## VIT_02s0025g01580 (UDP-glucose 4-epimerase) in Vitis vinifera [A5BGY1]

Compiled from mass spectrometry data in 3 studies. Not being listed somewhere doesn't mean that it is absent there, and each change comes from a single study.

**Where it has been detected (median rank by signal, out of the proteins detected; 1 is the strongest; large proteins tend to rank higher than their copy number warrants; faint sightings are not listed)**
- berry skin (Vitis vinifera with Vitis labrusca)  #380 of 820 (1 study)
- berry skin  #460 of 1000 (1 study)
- leaf  #920 of 2900 (1 study)
- leaf (Vitis vinifera with Grapevine red blotch virus)  #940 of 3000 (1 study)
- young leaf  #860 of 2400 (1 study)
- young leaf (Vitis vinifera with Grapevine red blotch virus)  #880 of 2400 (1 study)
- berry skin (Vitis vinifera with Vitis berlandieri with Vitis riparia)  #690 of 1000 (1 study)
- berry mesocarp  #910 of 1400 (1 study)
- leaf petiole (Vitis vinifera with Grapevine red blotch virus)  #1800 of 4000 (1 study)
- leaf petiole  #1900 of 3900 (1 study)

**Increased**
- veraison vs pre-veraison, in berry mesocarp of Niagara Rosada grapevine: 3.1× (n=3)
- post-veraison vs pre-veraison, in berry mesocarp of Niagara Rosada grapevine: 3.4× (n=3)